== DAAM2, Disheveled-associated activator of morphogenesis 2 in Homo sapiens [Q86T65] ==

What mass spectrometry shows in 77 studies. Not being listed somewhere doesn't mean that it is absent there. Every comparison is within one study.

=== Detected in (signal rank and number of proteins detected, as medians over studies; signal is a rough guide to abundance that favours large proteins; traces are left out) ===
• cultured adipocytes — rank 680 of 6000 (1 study)
• substantia nigra — rank 1200 of 5200 (1 study)
• white matter — rank 940 of 3100 (4 studies, 570 to 1100)
• entorhinal cortex — rank 1300 of 4800 (1 study)
• CA1 region of hippocampus — rank 1400 of 5300 (1 study)
• retinal pigment epithelium — rank 1900 of 7100 (1 study)
• perirhinal cortex — rank 1600 of 4900 (1 study)
• brainstem — rank 1500 of 4000 (1 study)
• premotor cortex — rank 1400 of 3700 (1 study)
• prefrontal cortex — rank 2400 of 8500 (1 study)
• olfactory bulb — rank 1600 of 3300 (1 study)
• glomerulus — rank 1600 of 2900 (2 studies, 1100 to 2100)
• medulla oblongata — rank 1700 of 2900 (1 study)
• cerebral cortex — rank 2400 of 5500 (4 studies, 2000 to 3000)
• WM239A cells — rank 2700 of 7200 (1 study)
• iPSC-derived retinal pigment epithelium — rank 2900 of 7600 (1 study)
• motor cortex — rank 1900 of 3000 (1 study)
• high-grade glioma — rank 2400 of 4600 (1 study)
• parietal cortex — rank 2200 of 3700 (1 study)
• brain — rank 2600 of 5100 (3 studies, 1500 to 2600)
• dentate gyrus — rank 2600 of 4900 (1 study)
• hippocampus — rank 2400 of 4200 (3 studies, 1100 to 2600)
• SK-MEL-28 cells — rank 3800 of 11000 (1 study)
• occipital artery — rank 2400 of 4200 (1 study)
• cerebellum — rank 2300 of 3800 (1 study)
• temporal cortex — rank 2700 of 4800 (2 studies, 2600 to 2700)
• temporal artery — rank 2500 of 4200 (1 study)
• colon organoids — rank 3600 of 7500 (1 study)
• MCF7 and T47D cells — rank 3600 of 7400 (1 study)
• astrocytes (Homo sapiens with Human immunodeficiency virus 1 with Severe acute respiratory syndrome coronavirus 2) — rank 3100 of 5600 (1 study)
• MDA-MB-231 cells — rank 4200 of 9400 (1 study)
• synovial membrane — rank 3700 of 7000 (1 study)
• HFFF-TERT fibroblasts (Homo sapiens with human cytomegalovirus) — rank 4000 of 7300 (1 study)
• mesangial cells — rank 3800 of 6800 (1 study)
• astrocytes (Homo sapiens with Severe acute respiratory syndrome coronavirus 2) — rank 3600 of 5600 (1 study)
• dermal fibroblasts — rank 3700 of 5900 (3 studies, 2000 to 4200)
• kidney tubular epithelial cells — rank 4700 of 9200 (1 study)
• liver — rank 3800 of 6200 (2 studies, 2400 to 5300)
• blood neutrophils — rank 3500 of 5000 (1 study)
• SEM cells — rank 4500 of 8100 (1 study)
• thoracic aorta — rank 4300 of 6800 (1 study)
• breast — rank 4600 of 7300 (1 study)
• OECM-1 cells — rank 4400 of 6700 (1 study)
• trophectoderm-like cells — rank 5000 of 8600 (1 study)
• HCT116 cells — rank 5700 of 11000 (1 study)
• glioblastoma — rank 5000 of 8300 (2 studies, 3800 to 6300)
• 1BR3-hTERT cells — rank 4800 of 7400 (1 study)
• MD55A3 cells — rank 4900 of 7700 (1 study)
• LS180 cells — rank 7000 of 11000 (1 study)
• 1321N1 cells — rank 7500 of 11000 (1 study)

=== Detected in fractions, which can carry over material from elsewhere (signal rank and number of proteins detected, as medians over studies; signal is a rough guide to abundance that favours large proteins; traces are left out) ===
• spinal cord, synaptoneurosomes — rank 300 of 5500 (1 study)
• brain white matter, myelin — rank 370 of 4600 (1 study)
• 16HBE14o- cells, extracellular vesicles — rank 250 of 830 (1 study)
• Ewing sarcoma xenograft tumors, plasma membrane (Homo sapiens with Mus musculus) — rank 380 of 1800 (1 study)
• myoblasts, membranes — rank 540 of 3000 (1 study)
• cerebral cortex, synaptoneurosomes — rank 940 of 5400 (1 study)
• cerebral cortex, microvessels — rank 1000 of 6100 (1 study)
• angular gyrus, sarkosyl-insoluble fraction — rank 1800 of 7500 (1 study)

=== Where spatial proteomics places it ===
• plasma membrane — HEK293 cells

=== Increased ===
• human 1BR3-hTERT immortalized fibroblasts; 6 Gy irradiation (48 h) vs untreated, in PBRM1 knockout cells: 1.4-fold (n=2)
• human ASC/TERT1 adipose-derived mesenchymal stem cells carrying an empty vector; osteogenic induction for 14 days vs growth medium (day 0), mock control cells: quantified only in mock day 14 (n=3)
• primary human brain astrocytes cultured from healthy cortical tissue; SARS-CoV-2 infection vs mock: 2.5-fold (n=3)
• primary human brain astrocytes cultured from healthy cortical tissue; HIV-1 and SARS-CoV-2 co-infection vs mock: 3-fold (n=3)
• human bone marrow-derived mesenchymal stromal cells expanded in culture; adipogenic differentiation (14 days) vs undifferentiated: 4.1-fold (n=5)
• human HEK293T cells; chronic heat stress 39 °C for 4 days vs 37 °C, wild type: 1.7-fold (n=3)
• human HFFF-TERT fibroblasts; MG132 (from 2 h after infection) vs no MG132, in vaccinia virus infection at 12 h: 1.6-fold (n=3)
• decellularized extracellular matrix deposited by iPSC-derived cardiac fibroblasts; pro-fibrotic conditions (no bFGF, higher seeding density) vs control (bFGF): 3.6-fold (n=3)
• laser-microdissected grey matter of temporal cortex from human post-mortem brain; semantic dementia vs non-demented controls: 2.2-fold (n=22)

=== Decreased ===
• human A375 melanoma cells; vemurafenib (24 h) vs untreated: quantified only in untreated (n=3)
• adrenal gland tissue from children; adrenocortical tumour vs normal adrenal tissue: 2.1-fold (n=32)
• surgically resected breast tissue from patients with triple-negative breast cancer; triple-negative breast tumor vs matched adjacent non-tumor tissue: 2.6-fold (n=9)
• NP-40-insoluble fraction of human IMR90 lung fibroblasts; replicative senescent vs proliferative: 8.6-fold (n=4)
• early-stage non-small cell lung cancer tumours; large cell carcinoma vs adenocarcinoma: 1.5-fold (n=22)
• early-stage non-small cell lung cancer tumours; large cell neuroendocrine carcinoma vs adenocarcinoma: 1.4-fold (n=10)
• human induced pluripotent stem cell-derived retinal pigment epithelium monolayers; 12 h after enzymatic dissociation vs undissociated monolayer: 1.8-fold (n=3)
• human induced pluripotent stem cell-derived retinal pigment epithelium monolayers; 48 h after enzymatic dissociation vs undissociated monolayer: 1.8-fold (n=3)

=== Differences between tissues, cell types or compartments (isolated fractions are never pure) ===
• extracellular vesicles isolated by density gradient from postmortem brain tissue of individuals with Alzheimer's disease; density fraction 4 (endo-lysosomal-enriched EVs) vs fraction 1 (plasma membrane-enriched EVs): 2.4-fold higher (n=8)
• extracellular vesicles isolated by density gradient from postmortem brain tissue of individuals with Alzheimer's disease; density fraction 7 (mitochondria-enriched EVs) vs fraction 4 (endo-lysosomal-enriched EVs): 1.6-fold higher (n=8)
• laser-microdissected formalin-fixed post-mortem human brain tissue; white matter vs cortex in control brain: 5.6-fold higher (n=3)

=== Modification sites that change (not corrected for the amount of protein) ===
• S1050 phosphorylation (Q86T65): human ML-1 cells; 10% serum (10 min) vs untreated: 2.9-fold higher (n=4)
• S1050 phosphorylation (Q86T65): human RPE1 epithelial cells; DYRK1B-SFB overexpression (doxycycline, 36 h) vs DYRK1B control line: 1.3-fold higher (n=2)
• S656 phosphorylation (Q86T65): human RPE-1 retinal pigment epithelial cells; DYRK1A(WT)-SFB overexpression vs parental: 1.8-fold higher (n=4)
• S656 phosphorylation (Q86T65): human RPE-1 retinal pigment epithelial cells; kinase-dead DYRK1A(K188R)-SFB vs wild-type DYRK1A-SFB overexpression: 3-fold lower (n=4)
• S656 and/or T657 phosphorylation (Q86T65): differentiated human SGBS adipocytes at day 12; 2 µM rosiglitazone vs solvent control: 6.8-fold lower (n=4)
• S656 and/or T657 phosphorylation (Q86T65): differentiated human SGBS adipocytes at day 12 vs human SGBS preadipocytes; differentiated adipocytes (solvent) vs preadipocytes: 8.2-fold higher (n=4)
• S691 phosphorylation (Q86T65): human cardiac myocytes (HCM) in culture; 10% serum (10 min) vs untreated: 3-fold higher (n=4)